Napa, Alpha-soluble NSF attachment protein, Mus musculus (entries 1 to 217 of 434)

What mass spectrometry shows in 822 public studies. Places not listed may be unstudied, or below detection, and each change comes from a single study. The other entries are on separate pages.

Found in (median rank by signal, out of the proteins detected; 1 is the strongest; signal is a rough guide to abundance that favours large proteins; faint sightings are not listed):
• frontal cortex — #220 of 4200 (3 studies, 220 to 900)
• pancreatic islets — #320 of 5500 (7 studies, 170 to 900)
• TtT/GF cells — #200 of 2000 (1 study)
• macrophages — #420 of 5500 (2 studies, 390 to 440)
• glomeruli — #590 of 9700 (1 study)
• corpus callosum — #430 of 5100 (2 studies, 250 to 610)
• MIN6 cells — #460 of 5600 (2 studies, 170 to 750)
• pericytes — #440 of 5000 (1 study)
• olfactory bulb — #380 of 3600 (3 studies, 270 to 650)
• forebrain excitatory neurons — #440 of 4700 (1 study)
• activated CD4+ T cells — #440 of 4600 (2 studies, 380 to 500)
• dorsal root ganglion — #530 of 6600 (2 studies, 240 to 830)
• hippocampus — #430 of 4100 (49 studies, middle half 330 to 610)
• liver-recruited macrophages — #460 of 4600 (1 study)
• gonadal adipose tissue — #550 of 6400 (1 study)
• cortex — #410 of 3400 (4 studies, 200 to 730)
• primary neurons — #700 of 9200 (1 study)
• muscle stem cells — #570 of 5900 (2 studies, 520 to 620)
• colon epithelium (Mus musculus with Citrobacter rodentium) — #590 of 6300 (1 study)
• iKras PDAC cells — #540 of 5100 (1 study)
• striatum — #540 of 4900 (10 studies, middle half 480 to 560)
• NCU10K cells — #480 of 3600 (1 study)
• prefrontal cortex — #600 of 5600 (4 studies, 420 to 1100)
• cerebral cortex — #540 of 4500 (15 studies, middle half 460 to 660)
• Hoxb8-derived macrophages — #570 of 5100 (2 studies, 340 to 810)
• thalamus — #580 of 5200 (2 studies, 390 to 780)
• neural retina — #640 of 6200 (2 studies, 500 to 780)
• cultured microglia — #700 of 7000 (1 study)
• large intestine — #710 of 7300 (1 study)
• reticulocytes — #370 of 2000 (1 study)
• splenic red pulp macrophages — #670 of 6400 (1 study)
• RAW264.7 cells (Mus musculus with Streptococcus suis) — #450 of 2800 (1 study)
• pulmonary artery smooth muscle cells — #400 of 2200 (1 study)
• podocytes — #620 of 5500 (2 studies)
• dentate gyrus — #520 of 3800 (2 studies, 300 to 750)
• hypothalamus — #540 of 3900 (9 studies, middle half 500 to 650)
• brain — #580 of 4400 (46 studies, middle half 440 to 800)
• cortical thymic epithelial cells — #470 of 2900 (1 study)
• lens fiber cells — #420 of 2300 (1 study)
• pancreas — #610 of 4800 (4 studies, 330 to 1100)
• mixed forebrain culture — #510 of 3300 (1 study)
• caudate putamen — #340 of 1500 (1 study)
• astrocytes — #740 of 6800 (2 studies, 700 to 780)
• peritoneal macrophages — #750 of 6800 (1 study)
• BV-2 cells — #720 of 6000 (5 studies, 570 to 2100)
• tenocytes — #740 of 6200 (1 study)
• cardiac outflow tract — #740 of 6200 (1 study)
• medial forebrain bundle — #370 of 1500 (1 study)
• immortalized macrophages — #560 of 3400 (2 studies, 340 to 780)
• motor cortex — #440 of 2100 (1 study)
• spinal cord — #550 of 3300 (6 studies, 390 to 1100)
• ventral tegmental area — #550 of 3200 (1 study)
• thymus — #860 of 7800 (3 studies, 620 to 890)
• monocytic MDSCs — #420 of 1900 (1 study)
• kidney glomerulus — #920 of 8800 (1 study)
• round spermatids — #770 of 6100 (2 studies, 630 to 920)
• testis — #710 of 5200 (9 studies, middle half 700 to 980)
• nucleus accumbens — #410 of 1700 (4 studies, 370 to 460)
• B16 cells — #750 of 5600 (1 study)
• activated B cells — #880 of 7800 (2 studies, 670 to 1100)
• T-cell blasts — #650 of 4100 (1 study)
• retina — #630 of 3800 (14 studies, middle half 480 to 770)
• bEnd.3 cells — #750 of 5300 (2 studies, 700 to 790)
• epididymal white adipose tissue — #710 of 4800 (5 studies, 680 to 1300)
• diaphragm — #810 of 6100 (1 study)
• spleen — #810 of 6100 (13 studies, middle half 700 to 960)
• cerebellum — #620 of 3500 (12 studies, middle half 500 to 740)
• microglia — #790 of 5600 (10 studies, middle half 660 to 940)
• lens — #590 of 3100 (2 studies, 470 to 710)
• AML12 cells — #690 of 4100 (3 studies, 540 to 850)
• spinal cord macrophages — #990 of 8400 (1 study)
• ovary — #900 of 6900 (2 studies, 600 to 1200)
• lung neutrophils — #690 of 4000 (2 studies, 470 to 910)
• alveolar type 2 cells — #670 of 3700 (1 study)
• blood progenitor cells — #1000 of 8300 (1 study)
• back skin — #660 of 3600 (1 study)
• hematopoietic stem cells — #790 of 5100 (2 studies, 600 to 980)
• muscle satellite cells — #580 of 2700 (1 study)
• dorsal root ganglion macrophages — #480 of 1900 (1 study)
• full-grown oocytes — #640 of 3200 (2 studies, 590 to 690)
• brainstem — #800 of 5000 (2 studies, 570 to 1000)
• intestinal organoids — #760 of 4600 (3 studies, 720 to 960)
• peritoneal mast cells — #780 of 4700 (1 study)
• cortical neurons (Mus musculus with West Nile virus) — #790 of 4800 (1 study)
• oocytes — #600 of 2800 (6 studies, 320 to 1100)
• MII oocytes — #820 of 5200 (3 studies, 400 to 940)
• ventral mesencephalon — #440 of 1500 (1 study)
• sciatic nerve — #850 of 5500 (6 studies, 790 to 900)
• bone marrow-derived macrophages — #690 of 3600 (13 studies, middle half 550 to 860)
• hippocampal neurons — #990 of 7300 (2 studies, 910 to 1100)
• kidney tubules — #900 of 6100 (2 studies, 880 to 930)
• subcutaneous white adipose tissue — #920 of 6100 (3 studies, 590 to 990)
• cortical neurons — #820 of 4900 (9 studies, middle half 780 to 1000)
• late 1-cell embryo — #860 of 5200 (2 studies, 710 to 1000)
• hippocampal CA pyramidal cell layer — #720 of 3800 (1 study)
• bone marrow — #790 of 4400 (4 studies, 740 to 1600)
• late 2-cell embryo — #860 of 5200 (2 studies, 680 to 1000)
• spleen T cells — #690 of 3300 (1 study)
• preosteoclasts — #890 of 5600 (1 study)
• medial prefrontal cortex — #580 of 2400 (1 study)
• head — #910 of 5800 (1 study)
• posterior presomitic mesoderm — #1000 of 7400 (1 study)
• gonadal white adipose tissue — #390 of 1000 (1 study)
• intestinal epithelial cells — #1000 of 7300 (1 study)
• CLU177 cells — #780 of 4100 (1 study)
• pancreatic cancer organoids — #870 of 5100 (1 study)
• small cell lung cancer cells — #920 of 5700 (1 study)
• anterior presomitic mesoderm — #1100 of 7500 (1 study)
• neural progenitor cells — #830 of 4600 (2 studies, 700 to 970)
• small intestine — #950 of 6000 (2 studies, 840 to 1100)
• calvarial osteoblasts — #850 of 4800 (1 study)
• germinal vesicle oocytes — #750 of 3800 (2 studies, 670 to 840)
• Purkinje cells — #630 of 2600 (1 study)
• Ba/F3 cells — #870 of 4900 (3 studies, 830 to 1400)
• nucleus pulposus — #810 of 4300 (1 study)
• gonadal white adipocytes — #1100 of 7600 (1 study)
• glomerular endothelial cells — #790 of 4000 (1 study)
• forebrain — #860 of 4700 (2 studies, 500 to 1200)
• somites — #1100 of 7500 (1 study)
• peripheral nerve — #680 of 2900 (1 study)
• immortalized bone marrow-derived macrophages — #840 of 4400 (5 studies, 460 to 3300)
• mesangial cells — #750 of 3500 (1 study)
• neuroblastoma tumor — #1100 of 8200 (2 studies, 600 to 1700)
• mast cells — #1000 of 6600 (1 study)
• mini-oocytes — #1000 of 6000 (1 study)
• submandibular gland — #820 of 3900 (1 study)
• prostate — #730 of 3100 (2 studies, 660 to 810)
• paw skin — #1100 of 6900 (2 studies, 1000 to 1200)
• dentate gyrus granule cell layer — #820 of 3700 (1 study)
• bone marrow-derived dendritic cells — #720 of 2900 (2 studies, 700 to 750)
• CD4+ T cells — #1100 of 6600 (8 studies, middle half 930 to 1200)
• lung tumor — #960 of 5000 (2 studies, 880 to 1000)
• preCFU-E bone marrow progenitors — #910 of 4400 (1 study)
• reprogrammed hepatocytes — #850 of 3800 (1 study)
• fibroblasts — #1100 of 6400 (2 studies, 840 to 1300)
• oocytes and preimplantation embryos — #700 of 2600 (1 study)
• Paneth cells — #930 of 4600 (1 study)
• Paneth cells (Mus musculus with Salmonella enterica) — #930 of 4600 (1 study)
• cytotoxic T cells — #1100 of 6600 (5 studies, 1100 to 1200)
• cortico-hippocampal neurons — #860 of 3800 (1 study)
• pancreatic epithelial cells — #1000 of 5400 (1 study)
• lung fibroblasts — #1200 of 7100 (1 study)
• AML cells — #1000 of 5600 (1 study)
• retinal progenitor cells — #960 of 4700 (1 study)
• B16-F10 cells — #1200 of 7400 (1 study)
• small intestine epithelium — #910 of 4200 (2 studies, 870 to 960)
• hepatoma cells — #1300 of 8600 (1 study)
• midbrain — #1000 of 5100 (1 study)
• embryonic fibroblasts — #990 of 5000 (25 studies, middle half 830 to 1200)
• lung — #1000 of 5400 (20 studies, middle half 820 to 1400)
• pre-B cells — #780 of 3000 (2 studies, 620 to 930)
• inhibitory forebrain neurons — #870 of 3800 (1 study)
• stomach — #1200 of 7700 (3 studies, 750 to 1300)
• kidney medullary cells — #920 of 4200 (1 study)
• γδT17 cells — #1100 of 6100 (1 study)
• intestine — #1200 of 7600 (3 studies, 1200 to 2400)
• skin fibroblasts — #1000 of 5400 (1 study)
• liver sinusoidal endothelial cells — #1200 of 6500 (1 study)
• osteoclasts — #840 of 3400 (1 study)
• circle of Willis — #910 of 4000 (1 study)
• peritoneal exudate cells — #990 of 4700 (1 study)
• embryonic cerebral cortex — #1100 of 6200 (2 studies, 840 to 1400)
• pluripotent stem cells — #1200 of 7000 (1 study)
• lymph node T cells — #1200 of 7000 (1 study)
• natural killer cells — #980 of 4600 (2 studies, 560 to 1400)
• granulosa cells — #820 of 3200 (1 study)
• BMA3.1A7 cells — #1100 of 5500 (1 study)
• spleen B cells — #1100 of 5900 (2 studies, 960 to 1300)
• embryo — #1100 of 5400 (2 studies, 880 to 1300)
• colon epithelial cells — #1000 of 4700 (5 studies, 520 to 1100)
• B cells — #1200 of 6000 (3 studies, 740 to 1600)
• spinal cord neural stem cells — #1100 of 5400 (1 study)
• muscle — #880 of 3500 (2 studies, 750 to 1000)
• embryonic stem cells — #1100 of 5000 (25 studies, middle half 940 to 1400)
• gastric epithelial cells — #1000 of 4400 (1 study)
• spermatocytes — #1300 of 7000 (1 study)
• jejunum — #1100 of 5400 (3 studies, 1000 to 1400)
• MutuDC cells — #1200 of 6400 (1 study)
• CD8+ T cells — #1200 of 6500 (14 studies, middle half 950 to 1500)
• brain endothelial cells — #1100 of 4900 (4 studies, 880 to 1500)
• cochlea — #550 of 1300 (1 study)
• MPC3 cells — #770 of 2500 (1 study)
• N9 microglia — #1200 of 6300 (1 study)
• gastruloids — #1100 of 5000 (1 study)
• preMegE bone marrow progenitors — #1000 of 4200 (1 study)
• C2C12 cells — #1200 of 6100 (2 studies, 860 to 1500)
• subcutaneous adipose tissue — #1200 of 6200 (2 studies, 720 to 1700)
• alveolar macrophages — #980 of 4000 (1 study)
• brown adipose tissue — #1000 of 4300 (11 studies, middle half 760 to 1200)
• Y1 cells — #910 of 3400 (1 study)
• forepaw — #920 of 3500 (1 study)
• 2-cell embryo — #670 of 1800 (2 studies, 490 to 860)
• visceral adipose tissue — #1300 of 6300 (2 studies, 760 to 1700)
• Neuro-2a cells — #1300 of 6900 (3 studies, 930 to 1400)
• T cells — #1100 of 5100 (4 studies, 930 to 1500)
• RAW264.7 cells — #1100 of 4900 (5 studies, 760 to 1600)
• 1-cell embryo — #720 of 2000 (2 studies, 530 to 920)
• lymph node fibroblastic reticular cells — #850 of 2800 (1 study)
• sperm — #1100 of 4200 (3 studies, 730 to 1100)
• NIH-3T3 cells — #1100 of 4900 (7 studies, 900 to 3500)
• bone marrow-derived dendritic cells (Mus musculus with Murine coronavirus) — #820 of 2600 (1 study)
• thoracic aorta — #1500 of 7900 (1 study)
• skeletal muscle — #950 of 3300 (15 studies, middle half 790 to 1100)
• GT1-7 cells — #1000 of 3700 (1 study)
• marginal zone B cells — #1200 of 4900 (1 study)
• liver endothelial cells — #1100 of 4100 (1 study)
• splenic marginal zone B cells — #1200 of 4900 (1 study)
• ML-1 cells — #1400 of 7000 (1 study)
• neocortex — #1200 of 5100 (1 study)
• bone marrow-derived macrophages (Mus musculus with Mycobacterium avium) — #780 of 2100 (1 study)
• calvaria — #1100 of 4600 (1 study)
• sublingual gland — #1000 of 3900 (1 study)
• adipose tissue — #1400 of 6500 (1 study)
• C2C12 myotubes — #1000 of 3700 (4 studies, 600 to 1100)
• J774A.1 cells — #1300 of 5900 (1 study)
• neural stem cells — #1100 of 4000 (3 studies, 860 to 1600)
• cortical cultures (Mus musculus with Human alphaherpesvirus 1) — #1100 of 4100 (1 study)